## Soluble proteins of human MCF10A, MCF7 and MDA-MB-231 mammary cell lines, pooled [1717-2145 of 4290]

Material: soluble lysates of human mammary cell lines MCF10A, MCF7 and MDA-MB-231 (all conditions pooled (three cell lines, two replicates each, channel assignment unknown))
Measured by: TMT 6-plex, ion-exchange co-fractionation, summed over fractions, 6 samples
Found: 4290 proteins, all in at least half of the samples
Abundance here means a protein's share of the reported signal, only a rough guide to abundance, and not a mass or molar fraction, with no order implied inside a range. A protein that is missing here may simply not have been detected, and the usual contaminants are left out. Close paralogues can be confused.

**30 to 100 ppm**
A2ML1 [A8K2U0]
AASDHPPT [Q9NRN7]
ABCF2 [Q9UG63]
ACAD8 [Q9UKU7]
ACOX3 [O15254]
ACY1 [Q03154]
ADI1 [Q9BV57]
ADISSP [Q9GZN8]
AGO2 [Q9UKV8]
AKR7A2 [O43488]
ALDH16A1 [Q8IZ83]
ALDH3A1 [P30838]
AMPD2 [Q01433]
ANKHD1 [Q8IWZ3]
ANP32E [Q9BTT0]
AP1G2 [O75843]
AP1M2 [Q9Y6Q5]
ARFGAP3 [Q9NP61]
ARIH1 [Q9Y4X5]
ARPC5L [Q9BPX5]
ARPP19 [P56211]
ASAH1 [Q13510]
ATL3 [Q6DD88]
ATPAF1 [Q5TC12]
ATXN2 [Q99700]
BAG5 [Q9UL15]
BAIAP2L1 [Q9UHR4]
BCAP31 [P51572]
BLM [P54132]
BPHL [Q86WA6]
BRD2 [P25440]
BSG [P35613]
C19orf53 [Q9UNZ5]
C7orf25 [Q9BPX7]
CA13 [Q8N1Q1]
CA8 [P35219]
CAMSAP2 [Q08AD1]
CAPN7 [Q9Y6W3]
CASP7 [P55210]
CBL [P22681]
CBR3 [O75828]
CC2D1A [Q6P1N0]
CC2D1B [Q5T0F9]
CCNA2 [P20248]
CCNH [P51946]
CDC16 [Q13042]
CDC42BPA [Q5VT25]
CDC73 [Q6P1J9]
CDK2 [P24941]
CDK7 [P50613]
CDKN2AIP [Q9NXV6]
CEBPG [P53567]
CEP170 [Q5SW79]
CEP41 [Q9BYV8]
CES2 [O00748]
CFAP298 [P57076]
CGN [Q9P2M7]
CHCHD2/CHCHD2P9 [Q9Y6H1]
CHM [P24386]
CLPP [Q16740]
CLPX [O76031]
CLTB [P09497]
CNOT4 [O95628]
CORO1A [P31146]
CPSF1 [Q10570]
CPSF3 [Q9UKF6]
CREBBP [Q92793]
CRKL [P46109]
CRNKL1 [Q9BZJ0]
CRYBG1 [Q9Y4K1]
CRYZL1 [O95825]
CSNK2A2 [P19784]
CSTB [P04080]
CSTF1 [Q05048]
CTH [P32929]
CTNNB1 [P35222]
CTSA [P10619]
CTSH [P09668]
CTSL [P07711]
CWC15 [Q9P013]
CYHR1 [Q6ZMK1]
CYRIB [Q9NUQ9]
CYTH3 [O43739]
DBR1 [Q9UK59]
DCAF7 [P61962]
DCTN5 [Q9BTE1]
DERA [Q9Y315]
DLGAP4 [Q9Y2H0]
DNAJC17 [Q9NVM6]
DNASE2 [O00115]
DOCK5 [Q9H7D0]
DPCD [Q9BVM2]
DPH5 [Q9H2P9]
DRG2 [P55039]
DSG2 [Q14126]
DUSP3 [P51452]
ECHDC1 [Q9NTX5]
ECHDC3 [Q96DC8]
EIF1 [P41567]
EIF2B2 [P49770]
EIF2B4 [Q9UI10]
EIF2B5 [Q13144]
EMSY [Q7Z589]
EOGT [Q5NDL2]
EPN1 [Q9Y6I3]
EPS8 [Q12929]
EPS8L1 [Q8TE68]
ESYT1 [Q9BSJ8]
EVL [Q9UI08]
EXOC3 [O60645]
EXOSC2 [Q13868]
EXOSC3 [Q9NQT5]
FAH [P16930]
FAHD1 [Q6P587]
FAIM [Q9NVQ4]
FAM114A1 [Q8IWE2]
FAM91A1 [Q658Y4]
FHL2 [Q14192]
FKBP10 [Q96AY3]
FLAD1 [Q8NFF5]
FOXK1 [P85037]
FRG1 [Q14331]
FTO [Q9C0B1]
G3BP2 [Q9UN86]
GABPA [Q06546]
GALK2 [Q01415]
GAN [Q9H2C0]
GCDH [Q92947]
GCSH [P23434]
GFM2 [Q969S9]
GGPS1 [O95749]
GIGYF2 [Q6Y7W6]
GINS2 [Q9Y248]
GINS3 [Q9BRX5]
GLMN [Q92990]
GLTP [Q9NZD2]
GMPPA [Q96IJ6]
GMPPB [Q9Y5P6]
GNAS [P63092]
GNE [Q9Y223]
GNL1 [P36915]
GOLPH3L [Q9H4A5]
GORASP2 [Q9H8Y8]
GPALPP1 [Q8IXQ4]
GPD1L [Q8N335]
GPHN [Q9NQX3]
GPKOW [Q92917]
GSTZ1 [O43708]
GTF2H2C/GTF2H2 [Q6P1K8]
GUSB [P08236]
H1-3 [P16402]
H1-4 [P10412]
H1-5 [P16401]
HBS1L [Q9Y450]
HEXIM1 [O94992]
HID1 [Q8IV36]
HINT1 [P49773]
HMGA2 [P52926]
HMGN3 [Q15651]
HNMT [P50135]
HNRNPH2 [P55795]
HOMER3 [Q9NSC5]
HOOK1 [Q9UJC3]
HP1BP3 [Q5SSJ5]
HS1BP3 [Q53T59]
HSPA1L [P34931]
IAH1 [Q2TAA2]
IFI35 [P80217]
IFT25 [Q9Y547]
IFT27 [Q9BW83]
IGF2BP2 [Q9Y6M1]
IGF2R [P11717]
ILK [Q13418]
INPP1 [P49441]
INPPL1 [O15357]
INTS13 [Q9NVM9]
IREB2 [P48200]
IRF2BP2 [Q7Z5L9]
IRF6 [O14896]
IST1 [P53990]
ITPA [Q9BY32]
KDM1A [O60341]
KIF11 [P52732]
KIF4A/KIF4B [O95239]
KPNA1/KPNA5 [P52294]
LAMB1 [P07942]
LAMP1 [P11279]
LCMT1 [Q9UIC8]
LGMN [Q99538]
LMO7 [Q8WWI1]
LRRC40 [Q9H9A6]
LSM12 [Q3MHD2]
LSM14A [Q8ND56]
LSM14B [Q9BX40]
LSM6 [P62312]
LYAR [Q9NX58]
LYPLA2 [O95372]
LYPLAL1 [Q5VWZ2]
LYRM4 [Q9HD34]
LYRM7 [Q5U5X0]
MACROD1 [Q9BQ69]
MACROH2A1 [O75367]
MAP4K5 [Q9Y4K4]
MAP7D1 [Q3KQU3]
MAPKAPK3 [Q16644]
MBNL2 [Q5VZF2]
METAP1 [P53582]
METTL13 [Q8N6R0]
METTL14 [Q9HCE5]
MIER1 [Q8N108]
MINPP1 [Q9UNW1]
MIX23 [Q4VC31]
MKRN2 [Q9H000]
MMS19 [Q96T76]
MOB1A [Q9H8S9]
MOB4 [Q9Y3A3]
MON2 [Q7Z3U7]
MPST [P25325]
MRPL14 [Q6P1L8]
MRPL40 [Q9NQ50]
MRPS23 [Q9Y3D9]
MRPS27 [Q92552]
MRPS31 [Q92665]
MTA1 [Q13330]
MTHFS [P49914]
MTR [Q99707]
MVB12A [Q96EY5]
MYEF2 [Q9P2K5]
NAB2 [Q15742]
NACC1 [Q96RE7]
NANP [Q8TBE9]
NARS2 [Q96I59]
NCDN [Q9UBB6]
NDRG1 [Q92597]
NDUFS1 [P28331]
NECAP2 [Q9NVZ3]
NEK7 [Q8TDX7]
NELFE [P18615]
NFATC2IP [Q8NCF5]
NME7 [Q9Y5B8]
NNMT [P40261]
NOL7 [Q9UMY1]
NOP2 [P46087]
NOP58 [Q9Y2X3]
NRF1 [Q16656]
NTMT1 [Q9BV86]
NUBP1 [P53384]
NUDT3 [O95989]
NUFIP2 [Q7Z417]
NUP205 [Q92621]
NUP37 [Q8NFH4]
NUP88 [Q99567]
OARD1 [Q9Y530]
OCRL [Q01968]
OPTN [Q96CV9]
OSBPL2 [Q9H1P3]
OSGEP [Q9NPF4]
OSTF1 [Q92882]
OTUD6B [Q8N6M0]
OTUD7B [Q6GQQ9]
PAAF1 [Q9BRP4]
PAF1 [Q8N7H5]
PAK4 [O96013]
PANK4 [Q9NVE7]
PARD6B [Q9BYG5]
PCCB [P05166]
PCM1 [Q15154]
PDPK1/PDPK2P [O15530]
PDZK1/PDZK1P1 [Q5T2W1]
PGK2 [P07205]
PGLS [O95336]
PHF6 [Q8IWS0]
PIK3CB [P42338]
PIK3R1 [P27986]
PLIN3 [O60664]
PLPBP [O94903]
PNPO [Q9NVS9]
POFUT2 [Q9Y2G5]
POGLUT3 [Q7Z4H8]
POLB [P06746]
POLD1 [P28340]
POLDIP2 [Q9Y2S7]
POLR1C [O15160]
POLR2E [P19388]
POLR2H [P52434]
POLR3F [Q9H1D9]
PPIG [Q13427]
PPIL1 [Q9Y3C6]
PPM1F [P49593]
PPP1R10 [Q96QC0]
PPP2R5A [Q15172]
PPP4R1 [Q8TF05]
PPP4R3B [Q5MIZ7]
PQBP1 [O60828]
PRC1 [O43663]
PRCP [P42785]
PREX1 [Q8TCU6]
PRIM2 [P49643]
PRPF39 [Q86UA1]
PRPS2 [P11908]
PSMB2 [P49721]
PSMF1 [Q92530]
PSPH [P78330]
PTPN6 [P29350]
PUS7 [Q96PZ0]
QKI [Q96PU8]
QNG1 [Q5T6V5]
RAB21 [Q9UL25]
RAB32 [Q13637]
RAB6A/RAB6B/RAB39A [P20340]
RABGEF1 [Q9UJ41]
RAD23B [P54727]
RALBP1 [Q15311]
RBBP5 [Q15291]
RBBP9 [O75884]
RBM3 [P98179]
REEP5 [Q00765]
RFC4 [P35249]
RGS10 [O43665]
RHPN2 [Q8IUC4]
RIDA [P52758]
RNASEH2A [O75792]
RNASEH2B [Q5TBB1]
RNF213 [Q63HN8]
RPIA [P49247]
RPL10A [P62906]
RPL12 [P30050]
RPL5 [P46777]
RPS28 [P62857]
RPS3 [P23396]
RPS6KA3 [P51812]
RXRA/RXRG/RXRB [P19793]
S100A10 [P60903]
S100A16 [Q96FQ6]
SAMHD1 [Q9Y3Z3]
SARG [Q9BW04]
SARS2 [Q9NP81]
SBNO1 [A3KN83]
SCAF4 [O95104]
SEC24B [O95487]
SETD7 [Q8WTS6]
SGTA [O43765]
SH3GLB1 [Q9Y371]
SHOC2 [Q9UQ13]
SIN3A [Q96ST3]
SLTM [Q9NWH9]
SMAD4 [Q13485]
SMAP1 [Q8IYB5]
SMARCA2 [P51531]
SMARCAL1 [Q9NZC9]
SMARCB1 [Q12824]
SNF8 [Q96H20]
SNRNP40 [Q96DI7]
SNRPD1 [P62314]
SNX27 [Q96L92]
SP3 [Q02447]
SRRM1 [Q8IYB3]
SSU72 [Q9NP77]
STAP2 [Q9UGK3]
STAT3 [P40763]
STAT5B [P51692]
STK3 [Q13188]
STRN3 [Q13033]
SUMF2 [Q8NBJ7]
SYAP1 [Q96A49]
SYMPK [Q92797]
TACC2 [O95359]
TAX1BP1 [Q86VP1]
TBC1D5 [Q92609]
TBCEL [Q5QJ74]
THAP12 [O43422]
THOC2 [Q8NI27]
TIA1 [P31483]
TK1 [P04183]
TNPO3 [Q9Y5L0]
TOM1L1 [O75674]
TPD52 [P55327]
TPMT [P51580]
TRIM21 [P19474]
TRIM29 [Q14134]
TRIP13 [Q15645]
TRIP6 [Q15654]
TRMT1 [Q9NXH9]
TSG101 [Q99816]
TTN [Q8WZ42]
TXLNG [Q9NUQ3]
UBE2E1 [P51965]
UBE2I [P63279]
UBE2K [P61086]
UBE2S [Q16763]
UBE3C [Q15386]
UBE4A [Q14139]
UBR1 [Q8IWV7]
UBR5 [O95071]
UBXN1 [Q04323]
UEVLD [Q8IX04]
UHRF1 [Q96T88]
UMPS [P11172]
UNG [P13051]
UPF2 [Q9HAU5]
UPF3B [Q9BZI7]
UROD [P06132]
USP13 [Q92995]
USP16 [Q9Y5T5]
VAPA [Q9P0L0]
VCPIP1 [Q96JH7]
VPS26B [Q4G0F5]
VPS35L [Q7Z3J2]
VPS45 [Q9NRW7]
VPS50 [Q96JG6]
WASH3P/WASH2P/WASH6P/… [C4AMC7]
WASHC5 [Q12768]
WDR4 [P57081]
WDR70 [Q9NW82]
WDR77 [Q9BQA1]
WIPF2 [Q8TF74]
XPC [Q01831]
XRCC4 [Q13426]
YARS2 [Q9Y2Z4]
YBX3 [P16989]
YTHDF2 [Q9Y5A9]
YTHDF3 [Q7Z739]
ZC3H18 [Q86VM9]
ZCCHC8 [Q6NZY4]
ZMAT2 [Q96NC0]
ZNF148 [Q9UQR1]
ZNF185 [O15231]
ZNF326 [Q5BKZ1]
ZNF330 [Q9Y3S2]